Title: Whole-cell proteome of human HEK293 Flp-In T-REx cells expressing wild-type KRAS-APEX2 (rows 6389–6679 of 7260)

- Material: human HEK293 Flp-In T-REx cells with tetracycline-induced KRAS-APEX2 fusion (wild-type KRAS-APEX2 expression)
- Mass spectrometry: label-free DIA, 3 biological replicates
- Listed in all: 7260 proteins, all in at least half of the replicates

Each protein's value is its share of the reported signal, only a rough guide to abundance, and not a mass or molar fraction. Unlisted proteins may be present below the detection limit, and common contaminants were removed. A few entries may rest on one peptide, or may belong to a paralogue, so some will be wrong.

- Exocyst complex component 6B (EXOC6B)	5.2 ppm
- Calmin (CLMN)	5.2 ppm
- Proprotein convertase subtilisin/kexin type 6 (PCSK6)	5.2 ppm
- Pseudouridylate synthase RPUSD4, mitochondrial (RPUSD4)	5.2 ppm
- Protein-L-histidine N-pros-methyltransferase (METTL9)	5.2 ppm
- Afadin- and alpha-actinin-binding protein (SSX2IP)	5.2 ppm
- Inositol polyphosphate 5-phosphatase K (INPP5K)	5.2 ppm
- Peroxisomal membrane protein PEX13 (PEX13)	5.2 ppm
- Mothers against decapentaplegic homolog 1 (SMAD1)	5.2 ppm
- Protein CASP (CUX1)	5.2 ppm
- Microtubule-associated serine/threonine-protein kinase 4 (MAST4)	5.2 ppm
- B-cell receptor-associated protein 29 (BCAP29)	5.2 ppm
- Fibronectin type III domain-containing protein 3B (FNDC3B)	5.2 ppm
- INO80 complex subunit E (INO80E)	5.2 ppm
- TNF receptor-associated factor 3 (TRAF3)	5.2 ppm
- Mediator of RNA polymerase II transcription subunit 11 (MED11)	5.2 ppm
- Protein FAM83B (FAM83B)	5.2 ppm
- Mediator of RNA polymerase II transcription subunit 26 (MED26)	5.1 ppm
- Protein FAM3A (FAM3A)	5.1 ppm
- mRNA decay activator protein ZFP36L1 (ZFP36L1)	5.1 ppm
- Ribonuclease P/MRP protein subunit POP5 (POP5)	5.1 ppm
- Probable helicase senataxin (SETX)	5.1 ppm
- Ras-related protein Rab-3A (RAB3A)	5.1 ppm
- TM2 domain-containing protein 3 (TM2D3)	5.1 ppm
- Transmembrane protein 59 (TMEM59)	5.1 ppm
- Sodium-dependent phosphate transporter 1 (SLC20A1)	5.1 ppm
- C-Jun-amino-terminal kinase-interacting protein 3 (MAPK8IP3)	5.1 ppm
- Ral GTPase-activating protein subunit alpha-2 (RALGAPA2)	5.1 ppm
- Zinc finger protein AEBP2 (AEBP2)	5.1 ppm
- Lysosomal phospholipase A and acyltransferase (PLA2G15)	5.1 ppm
- Nuclear receptor subfamily 2 group C member 1 (NR2C1)	5.1 ppm
- Dehydrodolichyl diphosphate synthase complex subunit DHDDS (DHDDS)	5.1 ppm
- Phosphatidylinositol N-acetylglucosaminyltransferase subunit H (PIGH)	5.1 ppm
- Histone-lysine N-methyltransferase SUV39H1 (SUV39H1)	5.1 ppm
- Protein disulfide isomerase CRELD1 (CRELD1)	5.1 ppm
- Protein lin-54 homolog (LIN54)	5.1 ppm
- Cyclin-dependent kinase inhibitor 1B (CDKN1B)	5 ppm
- Transcriptional repressor NF-X1 (NFX1)	5 ppm
- Serine/threonine-protein kinase tousled-like 1 (TLK1)	5 ppm
- DIS3-like exonuclease 2 (DIS3L2)	5 ppm
- Ribosomal protein S6 kinase beta-2 (RPS6KB2)	5 ppm
- Nucleotidyltransferase MB21D2 (MB21D2)	5 ppm
- G patch domain-containing protein 2 (GPATCH2)	5 ppm
- Uncharacterized protein C3orf38 (C3orf38)	5 ppm
- Coiled-coil domain-containing protein 85B (CCDC85B)	5 ppm
- Ephrin type-B receptor 2 (EPHB2)	5 ppm
- Zinc finger C3H1 domain-containing protein (ZFC3H1)	5 ppm
- Stromal interaction molecule 2 (STIM2)	5 ppm
- TATA box-binding protein-associated factor RNA polymerase I subunit B (TAF1B)	5 ppm
- Carbamoyl-phosphate synthase [ammonia], mitochondrial (CPS1)	5 ppm
- Pseudouridylate synthase TRUB2, mitochondrial (TRUB2)	5 ppm
- Misshapen-like kinase 1 (MINK1)	5 ppm
- Protein unc-93 homolog B1 (UNC93B1)	5 ppm
- Battenin (CLN3)	5 ppm
- Retinitis pigmentosa 9 protein (RP9)	5 ppm
- Sorting nexin-19 (SNX19)	5 ppm
- 3-hydroxy-3-methylglutaryl-coenzyme A reductase (HMGCR)	5 ppm
- Cilia- and flagella-associated protein 97 (CFAP97)	5 ppm
- F-box/LRR-repeat protein 6 (FBXL6)	4.9 ppm
- Synaptosomal-associated protein 25 (SNAP25)	4.9 ppm
- Prosalusin (TOR2A)	4.9 ppm
- MBT domain-containing protein 1 (MBTD1)	4.9 ppm
- Lysosomal cobalamin transport escort protein LMBD1 (LMBRD1)	4.9 ppm
- Protein ABHD13 (ABHD13)	4.9 ppm
- Sialate O-acetylesterase (SIAE)	4.9 ppm
- EVI5-like protein (EVI5L)	4.9 ppm
- Acyl-CoA (8-3)-desaturase (FADS1)	4.9 ppm
- ATPase family AAA domain-containing protein 2B (ATAD2B)	4.9 ppm
- Exostosin-like 3 (EXTL3)	4.9 ppm
- CUE domain-containing protein 1 (CUEDC1)	4.9 ppm
- Glutamate-rich protein 1 (ERICH1)	4.9 ppm
- Dual specificity protein kinase CLK1 (CLK1/CLK4)	4.9 ppm
- Cytohesin-1 (CYTH1)	4.9 ppm
- STE20-related kinase adapter protein alpha (STRADA)	4.9 ppm
- Poly(A) RNA polymerase GLD2 (TENT2)	4.9 ppm
- U11/U12 small nuclear ribonucleoprotein 48 kDa protein (SNRNP48)	4.9 ppm
- DISP complex protein LRCH3 (LRCH3)	4.9 ppm
- Protein bicaudal C homolog 1 (BICC1)	4.9 ppm
- Protein FAM76B (FAM76B)	4.9 ppm
- Leucine-zipper-like transcriptional regulator 1 (LZTR1)	4.9 ppm
- Centrosomal protein of 135 kDa (CEP135)	4.9 ppm
- Inositol-trisphosphate 3-kinase C (ITPKC)	4.9 ppm
- Diacylglycerol kinase eta (DGKH)	4.8 ppm
- Eukaryotic translation initiation factor 4E type 3 (EIF4E3)	4.8 ppm
- Pleckstrin homology-like domain family A member 3 (PHLDA3)	4.8 ppm
- Uridine diphosphate glucose pyrophosphatase NUDT14 (NUDT14)	4.8 ppm
- Distal membrane-arm assembly complex protein 1 (DMAC1)	4.8 ppm
- Microtubule cross-linking factor 2 (MTCL2)	4.8 ppm
- Sorting nexin-33 (SNX33)	4.8 ppm
- Cysteine dioxygenase type 1 (CDO1)	4.8 ppm
- Angiomotin-like protein 1 (AMOTL1)	4.8 ppm
- Protein BRICK1 (BRK1)	4.8 ppm
- AKT-interacting protein (AKTIP)	4.8 ppm
- Mitochondrial glutathione transporter SLC25A40 (SLC25A40)	4.8 ppm
- Bcl-2-like protein 2 (BCL2L2)	4.8 ppm
- EEF1A lysine methyltransferase 2 (EEF1AKMT2)	4.8 ppm
- Methionyl-tRNA formyltransferase, mitochondrial (MTFMT)	4.8 ppm
- Polyprenol dehydrogenase (DHRSX)	4.8 ppm
- DENN domain-containing protein 11 (DENND11)	4.8 ppm
- TBC1 domain family member 22B (TBC1D22B)	4.8 ppm
- E3 ubiquitin-protein ligase TRIM47 (TRIM47)	4.8 ppm
- Integrin beta-5 (ITGB5)	4.8 ppm
- MARVEL domain-containing protein 1 (MARVELD1)	4.8 ppm
- DNA helicase MCM8 (MCM8)	4.7 ppm
- Integral membrane protein 2C (ITM2C)	4.7 ppm
- DDB1- and CUL4-associated factor 15 (DCAF15)	4.7 ppm
- Phosphatidylinositol-3,5-bisphosphate 3-phosphatase MTMR3 (MTMR3/MTMR4)	4.7 ppm
- Nuclear envelope pore membrane protein POM 121 (POM121)	4.7 ppm
- Dual serine/threonine and tyrosine protein kinase (DSTYK)	4.7 ppm
- Homeobox protein Meis1 (MEIS1)	4.7 ppm
- Mediator of RNA polymerase II transcription subunit 13 (MED13)	4.7 ppm
- Protein TANC2 (TANC2)	4.7 ppm
- Centromere protein I (CENPI)	4.7 ppm
- Protein EFR3 homolog A (EFR3A)	4.7 ppm
- Tripartite motif-containing protein 44 (TRIM44)	4.7 ppm
- Proton-coupled zinc antiporter SLC30A5 (SLC30A5)	4.7 ppm
- NAD-dependent protein deacetylase sirtuin-3, mitochondrial (SIRT3)	4.7 ppm
- MORF4 family associated protein 1 like 2 (MRFAP1L2)	4.7 ppm
- Cysteine protease ATG4C (ATG4C)	4.7 ppm
- Spermatogenesis-associated protein 33 (SPATA33)	4.7 ppm
- Uncharacterized protein NKAPD1 (NKAPD1)	4.7 ppm
- Rhomboid-related protein 4 (RHBDD1)	4.7 ppm
- DNA (cytosine-5)-methyltransferase 3A (DNMT3A)	4.7 ppm
- Metalloendopeptidase OMA1, mitochondrial (OMA1)	4.7 ppm
- Leptin receptor overlapping transcript-like 1 (LEPROTL1)	4.7 ppm
- BCL2/adenovirus E1B 19 kDa protein-interacting protein 3 (BNIP3)	4.7 ppm
- WD repeat-containing protein 47 (WDR47)	4.7 ppm
- Mitochondrial calcium uniporter regulator 1 (MCUR1)	4.7 ppm
- DNA-directed RNA polymerase I subunit RPA12 (POLR1H)	4.7 ppm
- Mitochondrial adenyl nucleotide antiporter SLC25A25 (SLC25A25)	4.6 ppm
- ATP-dependent DNA helicase Q4 (RECQL4)	4.6 ppm
- Sentrin-specific protease 6 (SENP6)	4.6 ppm
- Thiamine transporter 1 (SLC19A2)	4.6 ppm
- Tax1-binding protein 1 (TAX1BP1)	4.6 ppm
- Metallothionein-2 (MT2A/MT1E/MT1G/…)	4.6 ppm
- Zinc finger protein 8 (ZNF8)	4.6 ppm
- TSC22 domain family protein 1 (TSC22D1)	4.6 ppm
- E3 ubiquitin-protein ligase LRSAM1 (LRSAM1)	4.6 ppm
- Scavenger receptor class F member 2 (SCARF2)	4.6 ppm
- Mitochondrial cardiolipin hydrolase (PLD6)	4.6 ppm
- Kelch-like protein 26 (KLHL26)	4.6 ppm
- T-box transcription factor TBX3 (TBX3/TBX2)	4.6 ppm
- Transmembrane protein 41B (TMEM41B)	4.6 ppm
- Fermitin family homolog 1 (FERMT1)	4.5 ppm
- E3 ubiquitin-protein ligase RNF169 (RNF169)	4.5 ppm
- Amyloid protein-binding protein 2 (APPBP2)	4.5 ppm
- tRNA selenocysteine 1-associated protein 1 (TRNAU1AP)	4.5 ppm
- Kazrin (KAZN)	4.5 ppm
- Pleckstrin homology domain-containing family A member 8 (PLEKHA8)	4.5 ppm
- cAMP-dependent protein kinase inhibitor gamma (PKIG)	4.5 ppm
- Voltage-gated potassium channel subunit beta-2 (KCNAB2)	4.5 ppm
- Beta-1,4-galactosyltransferase 7 (B4GALT7)	4.5 ppm
- Pituitary homeobox 2 (PITX2)	4.5 ppm
- GPI alpha-1,4-mannosyltransferase I, stabilizing subunit (PIGX)	4.5 ppm
- BOS complex subunit TMEM147 (TMEM147)	4.5 ppm
- Ankyrin repeat and death domain-containing protein 1A (ANKDD1A)	4.5 ppm
- Serine/threonine-protein kinase haspin (HASPIN)	4.5 ppm
- Rho GTPase-activating protein 29 (ARHGAP29)	4.5 ppm
- Proline-rich protein 11 (PRR11)	4.5 ppm
- Carboxypeptidase E (CPE)	4.5 ppm
- Mitochondrial inner membrane protease subunit 1 (IMMP1L)	4.5 ppm
- Carnitine O-palmitoyltransferase 1, liver isoform (CPT1A)	4.5 ppm
- Ubiquitin carboxyl-terminal hydrolase BAP1 (BAP1)	4.5 ppm
- Tumor necrosis factor alpha-induced protein 8 (TNFAIP8)	4.5 ppm
- Uridine phosphorylase 1 (UPP1)	4.5 ppm
- Unconventional myosin-X (MYO10)	4.5 ppm
- Mis18-binding protein 1 (MIS18BP1)	4.5 ppm
- UPF0415 protein C7orf25 (C7orf25)	4.5 ppm
- Ankyrin repeat and SAM domain-containing protein 3 (ANKS3)	4.5 ppm
- Transmembrane protein 184C (TMEM184C)	4.5 ppm
- TP53-regulated inhibitor of apoptosis 1 (TRIAP1)	4.5 ppm
- Signal transducer and activator of transcription 2 (STAT2)	4.5 ppm
- IgG receptor FcRn large subunit p51 (FCGRT)	4.5 ppm
- Asparagine synthetase domain-containing protein 1 (ASNSD1)	4.5 ppm
- Transmembrane reductase CYB561D2 (CYB561D2)	4.5 ppm
- CCAAT/enhancer-binding protein gamma (CEBPG)	4.5 ppm
- Testis-specific Y-encoded-like protein 2 (TSPYL2)	4.5 ppm
- Acyl-CoA:lysophosphatidylglycerol acyltransferase 1 (LPGAT1)	4.5 ppm
- BRCA2-interacting transcriptional repressor EMSY (EMSY)	4.5 ppm
- Transmembrane protein 51 (TMEM51)	4.4 ppm
- Protein NPAT (NPAT)	4.4 ppm
- Solute carrier family 41 member 3 (SLC41A3)	4.4 ppm
- Calpain-15 (CAPN15)	4.4 ppm
- E3 ubiquitin-protein ligase TRIM21 (TRIM21)	4.4 ppm
- Membrane-bound glycerophospholipid O-acyltransferase 2 (MBOAT2)	4.4 ppm
- Serine/threonine-protein kinase Sgk3 (SGK3)	4.4 ppm
- MAP kinase-activating death domain protein (MADD)	4.4 ppm
- E3 SUMO-protein ligase ZBED1 (ZBED1)	4.4 ppm
- Serine/threonine-protein kinase Nek6 (NEK6)	4.4 ppm
- Myotubularin-related protein 12 (MTMR12)	4.4 ppm
- Large ribosomal subunit protein mL51 (MRPL51)	4.4 ppm
- KAT8 regulatory NSL complex subunit 1 (KANSL1)	4.4 ppm
- CBP80/20-dependent translation initiation factor (CTIF)	4.4 ppm
- Vacuolar protein sorting-associated protein 37A (VPS37A)	4.4 ppm
- Transmembrane protein 120A (TMEM120A)	4.4 ppm
- Pogo transposable element with KRAB domain (POGK)	4.4 ppm
- MORC family CW-type zinc finger protein 4 (MORC4)	4.4 ppm
- Cell cycle checkpoint control protein RAD9A (RAD9A)	4.3 ppm
- Baculoviral IAP repeat-containing protein 5 (BIRC5)	4.3 ppm
- Sortilin-related receptor (SORL1)	4.3 ppm
- Transmembrane protein 69 (TMEM69)	4.3 ppm
- tRNA (adenine(58)-N(1))-methyltransferase, mitochondrial (TRMT61B)	4.3 ppm
- Rho GTPase-activating protein 27 (ARHGAP27)	4.3 ppm
- Immunoglobulin superfamily member 3 (IGSF3)	4.3 ppm
- F-box/WD repeat-containing protein 8 (FBXW8)	4.3 ppm
- Twinkle mtDNA helicase (TWNK)	4.3 ppm
- Ankyrin repeat domain-containing protein 11 (ANKRD11)	4.3 ppm
- Rab11 family-interacting protein 2 (RAB11FIP2)	4.3 ppm
- Protein kintoun (DNAAF2)	4.3 ppm
- Intraflagellar transport protein 46 homolog (IFT46)	4.3 ppm
- Mediator of RNA polymerase II transcription subunit 31 (MED31)	4.3 ppm
- Polyphosphoinositide phosphatase (FIG4)	4.3 ppm
- Polyhomeotic-like protein 3 (PHC3)	4.3 ppm
- Chromodomain-helicase-DNA-binding protein 9 (CHD9)	4.3 ppm
- DBF4-type zinc finger-containing protein 2 (ZDBF2)	4.3 ppm
- Mitogen-activated protein kinase kinase kinase 5 (MAP3K5)	4.3 ppm
- Capping protein, Arp2/3 and myosin-I linker protein 2 (CARMIL2)	4.3 ppm
- Mitogen-activated protein kinase kinase kinase 6 (MAP3K6)	4.3 ppm
- Protein OSCP1 (OSCP1)	4.3 ppm
- Nuclear receptor coactivator 2 (NCOA2)	4.3 ppm
- Cytoskeleton-associated protein 2-like (CKAP2L)	4.3 ppm
- Inositol hexakisphosphate kinase 1 (IP6K1)	4.3 ppm
- Arf-GAP with GTPase, ANK repeat and PH domain-containing protein 1 (AGAP1)	4.3 ppm
- Cell division control protein 6 homolog (CDC6)	4.3 ppm
- Protein SREK1IP1 (SREK1IP1)	4.3 ppm
- RNA-binding protein with multiple splicing 2 (RBPMS2)	4.3 ppm
- Apoptosis-stimulating of p53 protein 1 (PPP1R13B)	4.3 ppm
- Contactin-associated protein 1 (CNTNAP1)	4.3 ppm
- Ras-related protein R-Ras (RRAS)	4.3 ppm
- Bromodomain and WD repeat-containing protein 3 (BRWD3/BRWD1)	4.2 ppm
- Dedicator of cytokinesis protein 5 (DOCK5)	4.2 ppm
- Protein-associating with the carboxyl-terminal domain of ezrin (SCYL3)	4.2 ppm
- M-phase phosphoprotein 9 (MPHOSPH9)	4.2 ppm
- Kelch-like protein 7 (KLHL7)	4.2 ppm
- Reticulon-1 (RTN1)	4.2 ppm
- Uncharacterized protein C6orf47 (C6orf47)	4.2 ppm
- tRNA dimethylallyltransferase (TRIT1)	4.2 ppm
- Mitochondrial fission regulator 2 (MTFR2)	4.2 ppm
- Zinc finger protein 148 (ZNF148)	4.2 ppm
- Serine/threonine-protein kinase LMTK2 (LMTK2)	4.2 ppm
- O-phosphoseryl-tRNA(Sec) selenium transferase (SEPSECS)	4.2 ppm
- Spindle and centriole-associated protein 1 (SPICE1)	4.2 ppm
- Phosphatidate phosphatase LPIN1 (LPIN1)	4.2 ppm
- Zinc finger E-box-binding homeobox 1 (ZEB1)	4.2 ppm
- 2-5A-dependent ribonuclease (RNASEL)	4.2 ppm
- Kinase suppressor of Ras 1 (KSR1)	4.2 ppm
- WD repeat and FYVE domain-containing protein 3 (WDFY3)	4.2 ppm
- TBC1 domain family member 7 (TBC1D7)	4.2 ppm
- Zinc finger protein 324A (ZNF324/ZNF324B)	4.2 ppm
- Cardiolipin synthase (CMP-forming) (CRLS1)	4.2 ppm
- Deoxyribonuclease TATDN3 (TATDN3)	4.2 ppm
- NEDD8-conjugating enzyme UBE2F (UBE2F)	4.2 ppm
- Low density lipoprotein receptor adapter protein 1 (LDLRAP1)	4.2 ppm
- U7 snRNA-associated Sm-like protein LSm10 (LSM10)	4.2 ppm
- Epsilon-sarcoglycan (SGCE)	4.2 ppm
- Protein SHQ1 homolog (SHQ1)	4.2 ppm
- Ankyrin repeat- and BTB/POZ domain-containing protein 3 (ABTB3)	4.1 ppm
- Attractin (ATRN)	4.1 ppm
- Histone H1t (H1-6)	4.1 ppm
- Clathrin coat assembly protein AP180 (SNAP91)	4.1 ppm
- X-linked retinitis pigmentosa GTPase regulator (RPGR)	4.1 ppm
- Programmed cell death protein 7 (PDCD7)	4.1 ppm
- Organic cation/carnitine transporter 2 (SLC22A5)	4.1 ppm
- Coiled-coil domain-containing protein R3HCC1L (R3HCC1L)	4.1 ppm
- Glycosyltransferase 8 domain-containing protein 1 (GLT8D1)	4.1 ppm
- snRNA-activating protein complex subunit 1 (SNAPC1)	4.1 ppm
- Coenzyme Q-binding protein COQ10 homolog B, mitochondrial (COQ10B)	4.1 ppm
- F-box/WD repeat-containing protein 1A (BTRC)	4.1 ppm
- Wee1-like protein kinase (WEE1)	4.1 ppm
- Pleckstrin homology domain-containing family A member 7 (PLEKHA7)	4.1 ppm
- Transcription factor Sp3 (SP3)	4.1 ppm
- Zinc finger protein 516 (ZNF516)	4.1 ppm
- Monocarboxylate transporter 6 (SLC16A5)	4.1 ppm
- GPI ethanolamine phosphate transferase 3, catalytic subunit (PIGO)	4.1 ppm
- Ubinuclein-2 (UBN2)	4.1 ppm
- Inositol 1,4,5-trisphosphate receptor-interacting protein (ITPRIP)	4.1 ppm
- Rhotekin-2 (RTKN2)	4.1 ppm
- Transmembrane protein 237 (TMEM237)	4.1 ppm
- La-related protein 1B (LARP1B)	4.1 ppm
- Disintegrin and metalloproteinase domain-containing protein 17 (ADAM17)	4.1 ppm
- Trafficking protein particle complex subunit 6A (TRAPPC6A)	4.1 ppm
- Coiled-coil domain-containing protein 32 (CCDC32)	4.1 ppm
- FYVE, RhoGEF and PH domain-containing protein 1 (FGD1)	4.1 ppm
- Cytochrome P450 2U1 (CYP2U1)	4 ppm
- Rhomboid domain-containing protein 3 (RHBDD3)	4 ppm
- ADP-ribosylation factor-like protein 13B (ARL13B)	4 ppm
- AP-3 complex subunit beta-2 (AP3B2)	4 ppm
- Vacuolar protein sorting-associated protein 8 homolog (VPS8)	4 ppm
- Probable JmjC domain-containing histone demethylation protein 2C (JMJD1C)	4 ppm
- Serologically defined colon cancer antigen 8 (SDCCAG8)	4 ppm
- Alpha-1,6-mannosylglycoprotein 6-beta-N-acetylglucosaminyltransferase A (MGAT5)	4 ppm